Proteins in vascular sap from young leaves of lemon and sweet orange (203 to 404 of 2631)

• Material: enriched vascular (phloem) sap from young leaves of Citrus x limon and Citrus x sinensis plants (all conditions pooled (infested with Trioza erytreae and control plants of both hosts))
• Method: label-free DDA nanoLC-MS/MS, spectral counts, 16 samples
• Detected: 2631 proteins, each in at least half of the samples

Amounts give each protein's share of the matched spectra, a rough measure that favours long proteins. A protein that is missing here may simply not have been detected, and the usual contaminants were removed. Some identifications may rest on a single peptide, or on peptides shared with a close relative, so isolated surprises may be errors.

| Symbol | Protein id | Protein | Abundance (%) | Seen in |
| --- | --- | --- | --- | --- |
| CISIN_1g011045mg | A0A067FMU6 | Peptidase A1 domain-containing protein | 0.11 | 16/16 |
| CISIN_1g008610mg | A0A067FNL4 | ATP synthase subunit beta | 0.11 | 16/16 |
| CISIN_1g019448mg | A0A067EIF1 | PfkB domain-containing protein | 0.11 | 16/16 |
| CISIN_1g011329mg | A0A067FXK2 | Vacuolar proton pump subunit B | 0.11 | 16/16 |
| CISIN_1g002496mg | A0A067E4P9 | Coatomer subunit beta' | 0.11 | 14/16 |
| CISIN_1g007283mg | A0A067F6B2 | WD_REPEATS_REGION domain-containing protein | 0.11 | 16/16 |
| CISIN_1g016265mg | A0A067H3Y4 | Pterin-binding domain-containing protein | 0.1 | 16/16 |
| CISIN_1g014862mg | A0A067GP07 | Alpha-galactosidase | 0.1 | 16/16 |
| CISIN_1g0096312mg | A0A067GGH1 | Lysosomal Pro-X carboxypeptidase | 0.1 | 16/16 |
| CISIN_1g037430mg | A0A067FUU5 | Ribosomal_L2_C domain-containing protein | 0.1 | 16/16 |
| CISIN_1g023687mg | A0A067EU42 | DLH domain-containing protein | 0.1 | 16/16 |
| CISIN_1g023289mg | A0A067FII3 | 40S ribosomal protein S4 | 0.1 | 16/16 |
| CISIN_1g001014mg | A0A067G0I0 | Carbamoyl phosphate synthase arginine-specific large chain, chloroplastic | 0.1 | 16/16 |
| CISIN_1g007374mg | A0A067H9U2 | Glucose-6-phosphate isomerase | 0.1 | 16/16 |
| CISIN_1g014588mg | A0A067FB34 | Succinate--CoA ligase | 0.1 | 16/16 |
| CISIN_1g045209mg | A0A067E7G2 | LRRNT_2 domain-containing protein | 0.1 | 16/16 |
| CISIN_1g011482mg | A0A067EW14 | Peptidase A1 domain-containing protein | 0.1 | 16/16 |
| CISIN_1g010963mg | A0A067EWD4 | Aldedh domain-containing protein | 0.1 | 16/16 |
| CISIN_1g024105mg | A0A067ER80 | S5 DRBM domain-containing protein | 0.1 | 16/16 |
| CISIN_1g010403mg | A0A067DC59 | Aconitase/3-isopropylmalate dehydratase large subunit alpha/beta/alpha domain-containing protein | 0.1 | 16/16 |
| CISIN_1g006678mg | A0A067EYI3 | phosphoglucomutase (alpha-D-glucose-1,6-bisphosphate-dependent) | 0.1 | 16/16 |
| CISIN_1g018796mg | A0A067F9T7 | Peroxidase | 0.1 | 16/16 |
| CISIN_1g008762mg | A0A067G1E6 | Heparanase-like protein 3 | 0.1 | 16/16 |
| CISIN_1g002447mg | A0A067H0Y1 | GH10 domain-containing protein | 0.1 | 16/16 |
| CISIN_1g028425mg | A0A067HGQ9 | Ribosomal protein L19 | 0.1 | 16/16 |
| CISIN_1g037000mg | A0A067F387 | HP domain-containing protein | 0.1 | 16/16 |
| CISIN_1g016039mg | A0A067D5D3 | phenylalanine ammonia-lyase | 0.1 | 16/16 |
| CISIN_1g016941mg | A0A067FGD9 | Phytocyanin domain-containing protein | 0.099 | 16/16 |
| CISIN_1g039468mg | A0A067HFM0 | SWIM-type domain-containing protein | 0.099 | 16/16 |
| CISIN_1g0202292mg | A0A067EIE1 | Meth_synt_1 domain-containing protein | 0.098 | 16/16 |
| CISIN_1g018158mg | A0A067GZB6 | PKS_ER domain-containing protein | 0.098 | 16/16 |
| CISIN_1g0235891mg | A0A067H4D4 | Carbonic anhydrase | 0.097 | 16/16 |
| CISIN_1g0115012mg | A0A067G3F9 | 6-phosphogluconate dehydrogenase, decarboxylating | 0.097 | 16/16 |
| CISIN_1g038498mg | A0A067HDT6 | Phosphomannomutase | 0.097 | 16/16 |
| CISIN_1g0369101mg | A0A067G2P1 | Pept_C1 domain-containing protein | 0.097 | 16/16 |
| CISIN_1g012534mg | A0A067ESE6 | 3-hydroxyisobutyryl-CoA hydrolase | 0.096 | 16/16 |
| CISIN_1g006523mg | A0A067FDH0 | beta-fructofuranosidase | 0.096 | 16/16 |
| CISIN_1g012093mg | A0A067FL20 | Cellulase domain-containing protein | 0.096 | 16/16 |
| CISIN_1g013743mg | A0A067DNA9 | Uncharacterized protein | 0.096 | 16/16 |
| CISIN_1g015308mg | A0A067GFA3 | Aminomethyltransferase | 0.096 | 16/16 |
| CISIN_1g0163112mg | A0A067H0B5 | SERPIN domain-containing protein | 0.096 | 16/16 |
| CISIN_1g010652mg | A0A067GLV0 | 6-phosphogluconate dehydrogenase, decarboxylating | 0.096 | 16/16 |
| CISIN_1g0366031mg | A0A067GC96 | Peptidase_M1 domain-containing protein | 0.095 | 16/16 |
| CISIN_1g011679mg | A0A067GDK8 | Purple acid phosphatase | 0.095 | 16/16 |
| CISIN_1g015746mg | A0A067FMX6 | Epimerase domain-containing protein | 0.095 | 16/16 |
| P35908v2 | P35908v2 |  | 0.095 | 10/16 |
| CISIN_1g014424mg | A0A067F2J1 | Glyceraldehyde-3-phosphate dehydrogenase | 0.095 | 16/16 |
| CISIN_1g043610mg | A0A067FVR0 | Phosphoserine aminotransferase | 0.094 | 16/16 |
| CISIN_1g002235mg | A0A067FMF6 | Coatomer subunit beta | 0.094 | 15/16 |
| CISIN_1g008377mg | A0A067EVT3 | CCT-theta | 0.093 | 16/16 |
| CISIN_1g020528mg | A0A067EHC3 | Cysteine synthase | 0.093 | 16/16 |
| CISIN_1g011590mg | A0A067D8G2 | 2-hydroxyacyl-CoA lyase | 0.092 | 16/16 |
| CISIN_1g031432mg | A0A067GTT5 | Eukaryotic translation initiation factor 5A | 0.092 | 16/16 |
| CISIN_1g017492mg | A0A067E5K3 | FMN hydroxy acid dehydrogenase domain-containing protein | 0.092 | 16/16 |
| CISIN_1g038226mg | A0A067E3U4 | Beta-galactosidase | 0.091 | 16/16 |
| CISIN_1g0219951mg | A0A067FFX3 | 2-Hacid_dh_C domain-containing protein | 0.091 | 16/16 |
| CISIN_1g0046342mg | A0A067GD34 | IspG TIM-barrel domain-containing protein | 0.091 | 16/16 |
| CISIN_1g042402mg | A0A067GCM1 | Coatomer subunit delta | 0.091 | 16/16 |
| CISIN_1g009517mg | A0A067ERD5 | Aminotran_1_2 domain-containing protein | 0.091 | 16/16 |
| CISIN_1g011394mg | A0A067DIX6 | 6-phosphogluconate dehydrogenase, decarboxylating | 0.091 | 16/16 |
| CISIN_1g019042mg | A0A067DRQ5 | PKS_ER domain-containing protein | 0.09 | 16/16 |
| CISIN_1g021920mg | A0A067DFZ9 | Abhydrolase_3 domain-containing protein | 0.09 | 16/16 |
| CISIN_1g0145142mg | A0A067DQU8 | ATP citrate synthase | 0.089 | 16/16 |
| CISIN_1g007074mg | A0A067H083 | Glucose-6-phosphate isomerase | 0.089 | 16/16 |
| CISIN_1g028585mg | A0A067FTX6 | Ribosomal_S7 domain-containing protein | 0.089 | 16/16 |
| CISIN_1g001859mg | A0A067FD92 | 26S proteasome non-ATPase regulatory subunit 1 homolog | 0.089 | 16/16 |
| CISIN_1g010443mg | A0A067GNP3 | Pyruvate kinase | 0.089 | 16/16 |
| CISIN_1g045313mg | A0A067CYP9 | Lipase_GDSL domain-containing protein | 0.089 | 16/16 |
| CISIN_1g010917mg | A0A067GCG0 | Pyr_redox_2 domain-containing protein | 0.088 | 16/16 |
| CISIN_1g012786mg | A0A067GFN2 | Fumarylacetoacetase | 0.088 | 16/16 |
| CISIN_1g009283mg | A0A067ELE5 | L-ascorbate oxidase | 0.088 | 16/16 |
| CISIN_1g0090751mg | A0A067H357 | Polygalacturonase | 0.088 | 16/16 |
| CISIN_1g012806mg | A0A067FQW5 | Aldedh domain-containing protein | 0.088 | 16/16 |
| CISIN_1g009270mg | A0A067GW89 | CRAL-TRIO domain-containing protein | 0.087 | 16/16 |
| CISIN_1g017992mg | A0A067FYT7 | Aldose 1-epimerase | 0.087 | 16/16 |
| CISIN_1g040409mg | A0A067GKL9 | Phosphatidylinositol-specific phospholipase C X domain-containing protein | 0.087 | 16/16 |
| CISIN_1g023620mg | A0A067GYC0 | Proteasome subunit alpha type | 0.087 | 16/16 |
| CISIN_1g008996mg | A0A067FPP5 | Acetyltransferase component of pyruvate dehydrogenase complex | 0.086 | 16/16 |
| CISIN_1g016109mg | A0A067GAY2 | Fructose-bisphosphate aldolase | 0.086 | 16/16 |
| CISIN_1g013352mg | A0A067EEY0 | Guanosine nucleotide diphosphate dissociation inhibitor | 0.086 | 16/16 |
| CISIN_1g010179mg | A0A067DVI5 | V-type proton ATPase catalytic subunit A | 0.086 | 16/16 |
| CISIN_1g003196mg | A0A067FTK6 | Alpha-1,4 glucan phosphorylase | 0.086 | 16/16 |
| CISIN_1g011556mg | A0A067FIZ2 | Peptidase A1 domain-containing protein | 0.086 | 16/16 |
| CISIN_1g008033mg | A0A067GZ84 | CRAL-TRIO domain-containing protein | 0.086 | 16/16 |
| CISIN_1g018434mg | A0A067E6Y0 | Glutamine synthetase | 0.085 | 16/16 |
| CISIN_1g016242mg | A0A067ERC6 | Enoyl-[acyl-carrier-protein] reductase [NADH], chloroplastic | 0.085 | 16/16 |
| CISIN_1g004265mg | A0A067GWY1 | Subtilisin-like protease | 0.085 | 16/16 |
| CISIN_1g0099912mg | A0A067E492 | Amidase domain-containing protein | 0.085 | 16/16 |
| CISIN_1g018474mg | A0A067DML6 | Str_synth domain-containing protein | 0.085 | 16/16 |
| CISIN_1g018395mg | A0A067GBU7 | Cupin type-1 domain-containing protein | 0.085 | 16/16 |
| CISIN_1g009085mg | A0A067ETD0 | PMEI domain-containing protein | 0.084 | 16/16 |
| CISIN_1g016111mg | A0A067GZJ6 | Chalcone synthase | 0.084 | 16/16 |
| CISIN_1g025640mg | A0A067EH28 | Proteasome subunit alpha type | 0.083 | 16/16 |
| CISIN_1g018568mg | A0A067H408 | Pept_C1 domain-containing protein | 0.083 | 16/16 |
| CISIN_1g022696mg | A0A067FJU1 | Xyloglucan endotransglucosylase/hydrolase | 0.083 | 16/16 |
| CISIN_1g014082mg | A0A067EH25 | coproporphyrinogen oxidase | 0.082 | 16/16 |
| CISIN_1g011636mg | A0A067GDD2 | X8 domain-containing protein | 0.082 | 16/16 |
| CISIN_1g0447211mg | A0A067DQ49 | NmrA domain-containing protein | 0.082 | 16/16 |
| CISIN_1g036971mg | A0A067D0P8 | O-methyltransferase domain-containing protein | 0.082 | 16/16 |
| CISIN_1g0462972mg | A0A067E7M7 | NAD(P)-bd_dom domain-containing protein | 0.082 | 16/16 |
| CISIN_1g003169mg | A0A067DWB5 | Tr-type G domain-containing protein | 0.082 | 16/16 |
| CISIN_1g025897mg | A0A067FP55 | Proteasome subunit alpha type | 0.082 | 16/16 |
| CISIN_1g013113mg | A0A067EU40 | Tubulin alpha chain | 0.081 | 16/16 |
| CISIN_1g025676mg | A0A067F1I2 | Proteasome subunit alpha type | 0.08 | 16/16 |
| CISIN_1g037444mg | A0A067DIA7 | Enoyl reductase (ER) domain-containing protein | 0.08 | 16/16 |
| CISIN_1g048058mg | A0A067E9Y3 | 60S ribosomal protein L4 C-terminal domain-containing protein | 0.08 | 16/16 |
| CISIN_1g035501mg | A0A067HB75 | Aamy domain-containing protein | 0.079 | 16/16 |
| CISIN_1g0308261mg | A0A067GHW3 | Patatin | 0.079 | 16/16 |
| CISIN_1g033538mg | A0A067D4P5 | Ribos_L4_asso_C domain-containing protein | 0.079 | 16/16 |
| CISIN_1g031766mg | A0A067FK20 | Ribosomal_L23eN domain-containing protein | 0.079 | 16/16 |
| CISIN_1g0098531mg | A0A067FWR3 | Leuk-A4-hydro_C domain-containing protein | 0.079 | 16/16 |
| CISIN_1g019915mg | A0A067FFU3 | Carbonic anhydrase | 0.078 | 16/16 |
| CISIN_1g012819mg | A0A067EB51 | Carboxypeptidase | 0.078 | 16/16 |
| CISIN_1g008722mg | A0A067G7D1 | Pectinesterase | 0.078 | 16/16 |
| CISIN_1g0053341mg | A0A067GPJ0 | Subtilisin-like protease | 0.078 | 16/16 |
| CISIN_1g0454311mg | A0A067FP44 | Aminotran_1_2 domain-containing protein | 0.077 | 16/16 |
| CISIN_1g022125mg | A0A067H2J8 | Proteasome subunit beta | 0.077 | 16/16 |
| CISIN_1g039497mg | A0A067H4B0 | Dipeptidylpeptidase IV N-terminal domain-containing protein | 0.077 | 16/16 |
| CISIN_1g0122372mg | A0A067EYZ4 | Carboxypeptidase | 0.077 | 16/16 |
| CISIN_1g0174261mg | A0A067EYF3 | PKS_ER domain-containing protein | 0.077 | 16/16 |
| CISIN_1g010250mg | A0A067FAJ6 | Uncharacterized protein | 0.077 | 16/16 |
| CISIN_1g022579mg | A0A067DPC5 | M20_dimer domain-containing protein | 0.077 | 16/16 |
| CISIN_1g008945mg | A0A067GBP9 | Beta-hexosaminidase | 0.077 | 16/16 |
| CISIN_1g015111mg | A0A067F3F4 | FBPase domain-containing protein | 0.077 | 16/16 |
| CISIN_1g021153mg | A0A067DPN2 | GST C-terminal domain-containing protein | 0.076 | 16/16 |
| CISIN_1g017263mg | A0A067GGP0 | PMR5N domain-containing protein | 0.076 | 16/16 |
| CISIN_1g0178621mg | A0A067FE94 | UDP-arabinopyranose mutase | 0.076 | 16/16 |
| CISIN_1g0013011mg | A0A067FAT6 | E1 ubiquitin-activating enzyme | 0.076 | 16/16 |
| CISIN_1g0225141mg | A0A067E3X7 | Ribosomal_L18_c domain-containing protein | 0.075 | 16/16 |
| CISIN_1g009971mg | A0A067DU27 | Glucose-1-phosphate adenylyltransferase | 0.075 | 16/16 |
| CISIN_1g019518mg | A0A067E0J6 | Aldose 1-epimerase | 0.075 | 16/16 |
| CISIN_1g027254mg | A0A067EBT2 | EF1_GNE domain-containing protein | 0.075 | 16/16 |
| CISIN_1g003363mg | A0A067ESN6 | Peptidase_S9 domain-containing protein | 0.075 | 16/16 |
| CISIN_1g000999mg | A0A067DE71 | isoleucine--tRNA ligase | 0.075 | 16/16 |
| CISIN_1g010880mg | A0A067F5S3 | Carboxypeptidase | 0.074 | 16/16 |
| CISIN_1g026638mg | A0A067DEC7 | Alpha-L-AF_C domain-containing protein | 0.074 | 16/16 |
| CISIN_1g032476mg | A0A067DP37 | 60S ribosomal protein L23 | 0.074 | 16/16 |
| CISIN_1g014314mg | A0A067F2Y2 | RNA helicase | 0.073 | 16/16 |
| CISIN_1g001826mg | A0A067EGD8 | Alanine--tRNA ligase | 0.073 | 16/16 |
| CISIN_1g0125222mg | A0A067FIB1 | acetyl-CoA C-acyltransferase | 0.073 | 16/16 |
| CISIN_1g014743mg | A0A067GNV4 | AAA domain-containing protein | 0.073 | 16/16 |
| CISIN_1g017125mg | A0A067GBW9 | Actin | 0.072 | 11/16 |
| CISIN_1g014548mg | A0A067H437 | Pectin acetylesterase | 0.072 | 16/16 |
| CISIN_1g021698mg | A0A067D442 | Cupin_2 domain-containing protein | 0.072 | 13/16 |
| CISIN_1g024714mg | A0A067EV22 | 14_3_3 domain-containing protein | 0.072 | 16/16 |
| CISIN_1g011581mg | A0A067FTF8 | Elongation factor Tu | 0.072 | 15/16 |
| CISIN_1g026587mg | A0A067FIM2 | Proteasome subunit beta | 0.072 | 16/16 |
| CISIN_1g011101mg | A0A067F8I7 | Leucine-rich repeat-containing N-terminal plant-type domain-containing protein | 0.072 | 16/16 |
| CISIN_1g010473mg | A0A067FAP5 | Carboxypeptidase | 0.071 | 16/16 |
| CISIN_1g025016mg | A0A067FE61 | 60S ribosomal protein L7a | 0.071 | 16/16 |
| CISIN_1g0132572mg | A0A067EFC4 | Aspartyl aminopeptidase | 0.071 | 16/16 |
| CISIN_1g0038782mg | A0A067HB06 | Prolyl endopeptidase | 0.071 | 16/16 |
| CISIN_1g010132mg | A0A067DGN9 | Glucose-6-phosphate 1-dehydrogenase | 0.07 | 16/16 |
| CISIN_1g007192mg | A0A067DKU2 | dihydroxy-acid dehydratase | 0.07 | 16/16 |
| CISIN_1g016183mg | A0A067F0M0 | Peptidase_M24 domain-containing protein | 0.07 | 16/16 |
| CISIN_1g026270mg | A0A067GH78 | DUF3700 domain-containing protein | 0.07 | 16/16 |
| CISIN_1g001713mg | A0A067FNN3 | Transket_pyr domain-containing protein | 0.07 | 14/16 |
| CISIN_1g003601mg | A0A067DI47 | tRNA-binding domain-containing protein | 0.07 | 16/16 |
| CISIN_1g020952mg | A0A067FNS1 | 60S acidic ribosomal protein P0 | 0.07 | 16/16 |
| CISIN_1g009431mg | A0A067F9M5 | T-complex protein 1 subunit delta | 0.07 | 15/16 |
| CISIN_1g013291mg | A0A067F9W2 | Tubulin beta chain | 0.07 | 13/16 |
| CISIN_1g012004mg | A0A067G1U6 | 1-deoxy-D-xylulose-5-phosphate reductoisomerase | 0.07 | 16/16 |
| CISIN_1g019790mg | A0A067GKD9 | PKS_ER domain-containing protein | 0.07 | 16/16 |
| CISIN_1g010058mg | A0A067GRH7 | Serine hydroxymethyltransferase | 0.07 | 16/16 |
| CISIN_1g003533mg | A0A067GFS1 | Ubiquitin carboxyl-terminal hydrolase | 0.07 | 16/16 |
| CISIN_1g015895mg | A0A067FPL1 | glycerate dehydrogenase | 0.07 | 16/16 |
| CISIN_1g010908mg | A0A067HGD8 | fumarate hydratase | 0.069 | 16/16 |
| CISIN_1g0022561mg | A0A067FRD8 | Glycoside hydrolase family 31 N-terminal domain-containing protein | 0.069 | 16/16 |
| CISIN_1g017070mg | A0A067G6M1 | Ferredoxin--NADP reductase, chloroplastic | 0.069 | 16/16 |
| CISIN_1g0182902mg | A0A067FQ81 | LysM domain-containing protein | 0.069 | 16/16 |
| CISIN_1g011080mg | A0A067FVJ9 | Aldedh domain-containing protein | 0.069 | 16/16 |
| CISIN_1g040403mg | A0A067HC25 | Malic enzyme | 0.069 | 16/16 |
| CISIN_1g0233241mg | A0A067DZ46 | S-formylglutathione hydrolase | 0.069 | 16/16 |
| CISIN_1g011532mg | A0A067EMF1 | X8 domain-containing protein | 0.069 | 16/16 |
| CISIN_1g025824mg | A0A067F0Z3 | caffeoyl-CoA O-methyltransferase | 0.069 | 16/16 |
| CISIN_1g046920mg | A0A067H8K6 | glutathione transferase | 0.069 | 16/16 |
| CISIN_1g026736mg | A0A067H290 | Dehydrin | 0.068 | 16/16 |
| CISIN_1g023927mg | A0A067E0P7 | Methanethiol oxidase | 0.068 | 16/16 |
| CISIN_1g0263611mg | A0A067FUV3 | Peptidase S33 tripeptidyl aminopeptidase-like C-terminal domain-containing protein | 0.068 | 16/16 |
| CISIN_1g048827mg | A0A067GBM9 | LRRNT_2 domain-containing protein | 0.068 | 16/16 |
| CISIN_1g010398mg | A0A067H4L9 | AA_TRNA_LIGASE_II domain-containing protein | 0.068 | 16/16 |
| CISIN_1g008576mg | A0A067FWG8 | 3-hydroxyacyl-CoA dehydrogenase | 0.068 | 16/16 |
| CISIN_1g014332mg | A0A067ES75 | AAA domain-containing protein | 0.067 | 16/16 |
| CISIN_1g005140mg | A0A067FIZ6 | Eukaryotic translation initiation factor 3 subunit B | 0.067 | 16/16 |
| CISIN_1g017842mg | A0A067G141 | RRM domain-containing protein | 0.067 | 16/16 |
| CISIN_1g028841mg | A0A067GG13 | Flavodoxin-like domain-containing protein | 0.067 | 16/16 |
| CISIN_1g008692mg | A0A067GRP3 | Xylulose kinase | 0.067 | 16/16 |
| CISIN_1g020187mg | A0A067FVP8 | Chitin-binding type-1 domain-containing protein | 0.067 | 16/16 |
| CISIN_1g029751mg | A0A067EC56 | 50S ribosomal protein L22, chloroplastic | 0.067 | 14/16 |
| CISIN_1g0154952mg | A0A067EIA2 | Thiolase_N domain-containing protein | 0.067 | 16/16 |
| CISIN_1g031275mg | A0A067DL13 | Peroxiredoxin | 0.067 | 16/16 |
| CISIN_1g008261mg | A0A067G2E2 | Pectinesterase | 0.067 | 16/16 |
| CISIN_1g003469mg | A0A067F3E7 | Subtilisin-like protease | 0.066 | 16/16 |
| CISIN_1g028762mg | A0A067F2E7 | NAC-A/B domain-containing protein | 0.066 | 16/16 |
| CISIN_1g044516mg | A0A067D8G1 | S-adenosylmethionine synthase | 0.066 | 16/16 |
| CISIN_1g0110572mg | A0A067DDU2 | Glutamate decarboxylase | 0.066 | 16/16 |
| CISIN_1g005922mg | A0A067GJX2 | K Homology domain-containing protein | 0.066 | 15/16 |
| CISIN_1g006587mg | A0A067H3U6 | Alpha-galactosidase | 0.066 | 16/16 |
| CISIN_1g0190621mg | A0A067FWX5 | NAD(P)-bd_dom domain-containing protein | 0.066 | 16/16 |
| CISIN_1g045029mg | A0A067FE19 | Glycosyltransferase | 0.066 | 16/16 |
| CISIN_1g0040123mg | A0A067DX18 | Nudix hydrolase domain-containing protein | 0.066 | 16/16 |
| CISIN_1g025959mg | A0A067E2V5 | FAS1 domain-containing protein | 0.066 | 16/16 |